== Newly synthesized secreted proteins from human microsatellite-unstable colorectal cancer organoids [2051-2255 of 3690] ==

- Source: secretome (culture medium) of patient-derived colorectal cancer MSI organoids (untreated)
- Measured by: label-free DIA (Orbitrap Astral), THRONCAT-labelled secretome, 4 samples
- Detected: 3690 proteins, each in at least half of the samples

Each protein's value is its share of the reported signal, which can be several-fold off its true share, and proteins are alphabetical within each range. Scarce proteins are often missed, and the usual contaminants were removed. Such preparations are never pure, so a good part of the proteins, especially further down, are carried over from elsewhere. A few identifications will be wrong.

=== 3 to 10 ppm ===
- AASDHPPT L-aminoadipate-semialdehyde dehydrogenase-phosphopantetheinyl transferase | known location: cytoplasm and cytosol
- ACBD3 Golgi resident protein GCP60 | known location: Golgi and mitochondrion
- ACTN2 Alpha-actinin-2 | known location: cytoplasm and myofibril
- ADISSP Adipose-secreted signaling protein | known location: secreted
- AGL Glycogen debranching enzyme | known location: cytoplasm
- AKR1B10 Aldo-keto reductase family 1 member B10 | known location: lysosome and secreted
- AKR1D1 Aldo-keto reductase family 1 member D1 | known location: cytoplasm
- ALDH16A1 Aldehyde dehydrogenase family 16 member A1
- ANTXR2 Anthrax toxin receptor 2 | known location: cell membrane and endoplasmic reticulum
- ARIH1 E3 ubiquitin-protein ligase ARIH1 | known location: cytoplasm and nucleus
- ARK2N Protein ARK2N | known location: nucleus
- ARL1 ADP-ribosylation factor-like protein 1 | known location: Golgi and membrane
- ARPC5L Actin-related protein 2/3 complex subunit 5-like protein | known location: cytoplasm and cytoskeleton
- ATF6 Cyclic AMP-dependent transcription factor ATF-6 alpha | known location: endoplasmic reticulum and Golgi
- ATP1A1 Sodium/potassium-transporting ATPase subunit alpha-1 | known location: cell membrane and basolateral cell membrane
- ATP2A2 Sarcoplasmic/endoplasmic reticulum calcium ATPase 2 | known location: endoplasmic reticulum and sarcoplasmic reticulum membrane
- ATP6V0A1 V-type proton ATPase 116 kDa subunit a 1 | known location: cytoplasmic vesicle and clathrin-coated vesicle membrane
- ATP6V1D V-type proton ATPase subunit D | known location: membrane and cytoplasmic vesicle
- ATXN10 Ataxin-10 | known location: cytoplasm and perinuclear region
- B3GNT7 UDP-GlcNAc:betaGal beta-1,3-N-acetylglucosaminyltransferase 7 | known location: Golgi
- BAG6 Large proline-rich protein BAG6 | known location: cytoplasm and cytosol
- BANF1 Barrier-to-autointegration factor | known location: nucleus and chromosome
- BHMT Betaine--homocysteine S-methyltransferase 1 | known location: cytoplasm and cytosol
- BIN1 Myc box-dependent-interacting protein 1 | known location: nucleus and cytoplasm
- BLVRA Biliverdin reductase A | known location: cytoplasm and cytosol
- BUB1 Mitotic checkpoint serine/threonine-protein kinase BUB1 | known location: nucleus and chromosome
- C11orf68 UPF0696 protein C11orf68
- CARS1 Cysteine--tRNA ligase, cytoplasmic | known location: cytoplasm
- CAST Calpastatin
- CCAR2 Cell cycle and apoptosis regulator protein 2 | known location: nucleus and cytoplasm
- CCDC6 Coiled-coil domain-containing protein 6 | known location: cytoplasm and cytoskeleton
- CCDC86 Coiled-coil domain-containing protein 86 | known location: nucleus and chromosome
- CCK Cholecystokinin | known location: secreted
- CCNK Cyclin-K | known location: nucleus
- CHERP Calcium homeostasis endoplasmic reticulum protein | known location: cytoplasm and perinuclear region
- CHMP3 Charged multivesicular body protein 3 | known location: cytoplasm and cytosol
- CLIC3 Chloride intracellular channel protein 3 | known location: nucleus and membrane
- CLIP1 CAP-Gly domain-containing linker protein 1 | known location: cytoplasm and cytoskeleton
- CNPY3 Protein canopy homolog 3 | known location: endoplasmic reticulum
- COPS5 COP9 signalosome complex subunit 5 | known location: cytoplasm and cytosol
- COPS8 COP9 signalosome complex subunit 8 | known location: cytoplasm and nucleus
- CPQ Carboxypeptidase Q | known location: endoplasmic reticulum and Golgi
- CRK Adapter molecule crk | known location: cytoplasm and cell membrane
- CSNK1A1 Casein kinase I isoform alpha | known location: cytoplasm and cytoskeleton
- CSRP2 Cysteine and glycine-rich protein 2 | known location: nucleus
- CTNND1 Catenin delta-1 | known location: cell junction and adherens junction
- CYB5R3 NADH-cytochrome b5 reductase 3 | known location: endoplasmic reticulum and mitochondrion
- DCAF7 DDB1- and CUL4-associated factor 7 | known location: cytoplasm and nucleus
- DDRGK1 DDRGK domain-containing protein 1 | known location: endoplasmic reticulum
- DEFA1/DEFA3 Neutrophil defensin 1 | known location: secreted
- DNAJA1 DnaJ homolog subfamily A member 1 | known location: membrane and cytoplasm
- DNAJC2 DnaJ homolog subfamily C member 2 | known location: nucleus and cytoplasm
- EDN2 Endothelin-2 | known location: secreted
- EFCAB5 EF-hand calcium-binding domain-containing protein 5
- EIF3F Eukaryotic translation initiation factor 3 subunit F | known location: cytoplasm
- EIF3H Eukaryotic translation initiation factor 3 subunit H | known location: cytoplasm
- EIF4EBP1 Eukaryotic translation initiation factor 4E-binding protein 1 | known location: cytoplasm and nucleus
- ELL RNA polymerase II elongation factor ELL | known location: nucleus and cajal body
- ENDOD1 Endonuclease domain-containing 1 protein | known location: secreted
- ENPP4 Bis(5'-adenosyl)-triphosphatase ENPP4 | known location: cell membrane
- ENSA Alpha-endosulfine | known location: cytoplasm
- EPDR1 Mammalian ependymin-related protein 1 | known location: lysosome and secreted
- EPS8L2 Epidermal growth factor receptor kinase substrate 8-like protein 2 | known location: cytoplasm and cell projection
- ERAP2 Endoplasmic reticulum aminopeptidase 2 | known location: endoplasmic reticulum
- ERH Enhancer of rudimentary homolog | known location: nucleus
- ESYT3 Extended synaptotagmin-3 | known location: cell membrane and endoplasmic reticulum
- FAF1 FAS-associated factor 1 | known location: nucleus
- FNTA Protein farnesyltransferase/geranylgeranyltransferase type-1 subunit alpha
- GALC Galactocerebrosidase | known location: lysosome
- GALT Galactose-1-phosphate uridylyltransferase
- GINS2 DNA replication complex GINS protein PSF2 | known location: nucleus and chromosome
- GMFB Glia maturation factor beta
- GNG12 Guanine nucleotide-binding protein G(I)/G(S)/G(O) subunit gamma-12 | known location: cell membrane
- GPLD1 Phosphatidylinositol-glycan-specific phospholipase D | known location: secreted
- GPX2 Glutathione peroxidase 2 | known location: cytoplasm and cytosol
- GSK3A Glycogen synthase kinase-3 alpha
- GTF2F2 General transcription factor IIF subunit 2 | known location: nucleus
- HADH Hydroxyacyl-coenzyme A dehydrogenase, mitochondrial | known location: mitochondrion
- HADHB Trifunctional enzyme subunit beta, mitochondrial | known location: mitochondrion and endoplasmic reticulum
- HAT1 Histone acetyltransferase type B catalytic subunit | known location: nucleus and mitochondrion
- HIP1R Huntingtin-interacting protein 1-related protein | known location: cytoplasm and perinuclear region
- HM13 Signal peptide peptidase | known location: endoplasmic reticulum and membrane
- HNRNPA0 Heterogeneous nuclear ribonucleoprotein A0 | known location: nucleus
- HNRNPH1 Heterogeneous nuclear ribonucleoprotein H | known location: nucleus and nucleoplasm
- HNRNPUL1 Heterogeneous nuclear ribonucleoprotein U-like protein 1 | known location: nucleus
- HNRNPUL2 Heterogeneous nuclear ribonucleoprotein U-like protein 2 | known location: nucleus
- HYPK Huntingtin-interacting protein K | known location: nucleus and cytoplasm
- IFI35 Interferon-induced 35 kDa protein | known location: cytoplasm and nucleus
- IMMT MICOS complex subunit MIC60 | known location: mitochondrion
- IRGQ Immunity-related GTPase family Q protein | known location: lysosome and cytoplasmic vesicle
- KIF5B Kinesin-1 heavy chain | known location: cytoplasm and cytoskeleton
- LHPP Phospholysine phosphohistidine inorganic pyrophosphate phosphatase | known location: cytoplasm and nucleus
- LPP Lipoma-preferred partner | known location: nucleus and cytoplasm
- LRIG1 Leucine-rich repeats and immunoglobulin-like domains protein 1 | known location: cell membrane
- LRPPRC Leucine-rich PPR motif-containing protein, mitochondrial | known location: mitochondrion and nucleus
- LRRC15 Leucine-rich repeat-containing protein 15 | known location: cell membrane
- LRRC59 Leucine-rich repeat-containing protein 59 | known location: microsome membrane and endoplasmic reticulum
- LSM2 U6 snRNA-associated Sm-like protein LSm2 | known location: nucleus
- LYPD3 Ly6/PLAUR domain-containing protein 3 | known location: cell membrane
- MAD2L1 Mitotic spindle assembly checkpoint protein MAD2A | known location: nucleus and chromosome
- MATN3 Matrilin-3 | known location: secreted
- MCM7 DNA replication licensing factor MCM7 | known location: nucleus and chromosome
- MYO6 Unconventional myosin-VI | known location: Golgi and nucleus
- NAGLU Alpha-N-acetylglucosaminidase | known location: lysosome
- NAPRT Nicotinate phosphoribosyltransferase | known location: cytoplasm and cytosol
- NDRG3 Protein NDRG3
- NDUFS6 NADH dehydrogenase [ubiquinone] iron-sulfur protein 6, mitochondrial | known location: mitochondrion
- NECTIN3 Nectin-3 | known location: cell membrane and postsynaptic cell membrane
- NIT1 Deaminated glutathione amidase | known location: mitochondrion and cytoplasm
- NME3 Nucleoside diphosphate kinase 3 | known location: mitochondrion and cytoplasm
- NPAT Protein NPAT | known location: nucleus and cajal body
- NPTX1 Neuronal pentraxin-1 | known location: secreted and cytoplasmic vesicle
- NSF Vesicle-fusing ATPase | known location: cytoplasm
- NUDCD1 NudC domain-containing protein 1 | known location: cytoplasm and nucleus
- NUP214 Nuclear pore complex protein Nup214 | known location: nucleus and nuclear pore complex
- NUP37 Nucleoporin Nup37 | known location: chromosome and centromere
- NUP50 Nuclear pore complex protein Nup50 | known location: nucleus and nuclear pore complex
- NUP54 Nucleoporin p54 | known location: nucleus and nuclear pore complex
- NUSAP1 Nucleolar and spindle-associated protein 1 | known location: cytoplasm and nucleus
- OPRPN Opiorphin prepropeptide | known location: secreted
- OSTF1 Osteoclast-stimulating factor 1 | known location: cytoplasm
- PABPC4 Polyadenylate-binding protein 4 | known location: cytoplasm
- PARD6B Partitioning defective 6 homolog beta | known location: cytoplasm and cell membrane
- PAWR PRKC apoptosis WT1 regulator protein | known location: cytoplasm and nucleus
- PCBP3 Poly(rC)-binding protein 3 | known location: cytoplasm
- PCSK1N ProSAAS | known location: secreted and Golgi
- PDCL3 Phosducin-like protein 3 | known location: cytoplasm and perinuclear region
- PGP Glycerol-3-phosphate phosphatase
- PGRMC2 Membrane-associated progesterone receptor component 2 | known location: membrane and nucleus
- PHF5A PHD finger-like domain-containing protein 5A | known location: nucleus
- PLA2G4D Cytosolic phospholipase A2 delta | known location: cytoplasm and cytosol
- PLA2G4E Cytosolic phospholipase A2 epsilon | known location: cytoplasm and cytosol
- PLCB3 1-phosphatidylinositol 4,5-bisphosphate phosphodiesterase beta-3 | known location: cytoplasm and membrane
- PLXNA2 Plexin-A2 | known location: cell membrane
- PML Protein PML | known location: nucleus and nucleoplasm
- POLR2D DNA-directed RNA polymerase II subunit RPB4 | known location: nucleus
- POMGNT1 Protein O-linked-mannose beta-1,2-N-acetylglucosaminyltransferase 1 | known location: Golgi
- PON2 Serum paraoxonase/arylesterase 2 | known location: membrane
- PPCS Phosphopantothenate--cysteine ligase
- PPIE Peptidyl-prolyl cis-trans isomerase E | known location: nucleus
- PPIL1 Peptidyl-prolyl cis-trans isomerase-like 1 | known location: nucleus
- PPP6R3 Serine/threonine-protein phosphatase 6 regulatory subunit 3 | known location: cytoplasm and nucleus
- PRPF4 U4/U6 small nuclear ribonucleoprotein Prp4 | known location: nucleus
- PRSS12 Neurotrypsin | known location: secreted
- PSCA Prostate stem cell antigen | known location: cell membrane
- PSMC1 26S proteasome regulatory subunit 4 | known location: cytoplasm and nucleus
- PSMC2 26S proteasome regulatory subunit 7 | known location: cytoplasm
- PSMC6 26S proteasome regulatory subunit 10B | known location: cytoplasm and nucleus
- PSMD3 26S proteasome non-ATPase regulatory subunit 3
- PSMD5 26S proteasome non-ATPase regulatory subunit 5
- PSMD6 26S proteasome non-ATPase regulatory subunit 6
- QNG1 Queuosine 5'-phosphate N-glycosylase/hydrolase
- RAB1A Ras-related protein Rab-1A | known location: Golgi and endoplasmic reticulum
- RAB35 Ras-related protein Rab-35 | known location: cell membrane and membrane
- RABGGTA Geranylgeranyl transferase type-2 subunit alpha
- RACGAP1 Rac GTPase-activating protein 1 | known location: nucleus and cytoplasm
- RAP2B/RAP2C/RAP2A Ras-related protein Rap-2b | known location: recycling endosome membrane
- RNF181 E3 ubiquitin-protein ligase RNF181
- RPAP3 RNA polymerase II-associated protein 3
- RPL36 Large ribosomal subunit protein eL36 | known location: cytoplasm and cytosol
- RPS15A Small ribosomal subunit protein uS8 | known location: cytoplasm and nucleus
- RUVBL1 RuvB-like 1 | known location: nucleus and nucleoplasm
- SAA4 Serum amyloid A-4 protein | known location: secreted
- SCFD1 Sec1 family domain-containing protein 1 | known location: cytoplasm and endoplasmic reticulum
- SDHA Succinate dehydrogenase [ubiquinone] flavoprotein subunit, mitochondrial | known location: mitochondrion
- SEMA4G Semaphorin-4G | known location: cell membrane
- SEPHS1 Selenide, water dikinase 1 | known location: cell membrane and nucleus
- SEPTIN7 Septin-7 | known location: cytoplasm and chromosome
- SF3A2 Splicing factor 3A subunit 2 | known location: nucleus
- SH3BGRL Adapter SH3BGRL | known location: cytoplasm and cytosol
- SH3GLB2 Endophilin-B2 | known location: cytoplasm
- SHMT1 Serine hydroxymethyltransferase, cytosolic | known location: cytoplasm
- SLIT2 Slit homolog 2 protein | known location: secreted
- SNX2 Sorting nexin-2 | known location: early endosome membrane and cell projection
- SOX9 Transcription factor SOX-9 | known location: nucleus
- SPAG9 C-Jun-amino-terminal kinase-interacting protein 4 | known location: cytoplasm and perinuclear region
- SPINK5 Serine protease inhibitor Kazal-type 5 | known location: secreted
- SPTBN2 Spectrin beta chain, non-erythrocytic 2 | known location: cytoplasm and cytoskeleton
- SQOR Sulfide:quinone oxidoreductase, mitochondrial | known location: mitochondrion
- STAT3 Signal transducer and activator of transcription 3 | known location: cytoplasm and nucleus
- STK24 Serine/threonine-protein kinase 24 | known location: cytoplasm and nucleus
- STRN Striatin | known location: cytoplasm and membrane
- SUN2 SUN domain-containing protein 2 | known location: nucleus and endosome membrane
- TAB1 TGF-beta-activated kinase 1 and MAP3K7-binding protein 1 | known location: cytoplasm and cytosol
- TAX1BP1 Tax1-binding protein 1 | known location: cytoplasm and mitochondrion
- TDP2 Tyrosyl-DNA phosphodiesterase 2 | known location: nucleus and pml body
- TM9SF3 Transmembrane 9 superfamily member 3 | known location: membrane
- TM9SF4 Transmembrane 9 superfamily member 4 | known location: membrane and Golgi
- TNS4 Tensin-4 | known location: cell junction and focal adhesion
- TUBB2A/TUBB2B Tubulin beta-2A chain | known location: cytoplasm and cytoskeleton
- TUBB3 Tubulin beta-3 chain | known location: cytoplasm and cytoskeleton
- TYRO3 Tyrosine-protein kinase receptor TYRO3 | known location: cell membrane
- UAP1 UDP-N-acetylhexosamine pyrophosphorylase | known location: cytoplasm and cytosol
- UBA3 NEDD8-activating enzyme E1 catalytic subunit
- UBFD1 Ubiquitin domain-containing protein UBFD1
- UBL5 Ubiquitin-like protein 5 | known location: cytoplasm and nucleus
- UBQLN2 Ubiquilin-2 | known location: cytoplasm and nucleus
- UGGT2 UDP-glucose:glycoprotein glucosyltransferase 2 | known location: endoplasmic reticulum
- USP10 Ubiquitin carboxyl-terminal hydrolase 10 | known location: cytoplasm and nucleus
- WASF2 Actin-binding protein WASF2 | known location: cytoplasm and cytoskeleton
- WDR43 WD repeat-containing protein 43 | known location: nucleus and nucleolus
- WDR5 WD repeat-containing protein 5 | known location: nucleus
- WNK1 Serine/threonine-protein kinase WNK1 | known location: cytoplasm and nucleus
- ZC3H14 Zinc finger CCCH domain-containing protein 14 | known location: nucleus and cytoplasm
- ZNF106 Zinc finger protein 106 | known location: nucleus and nucleolus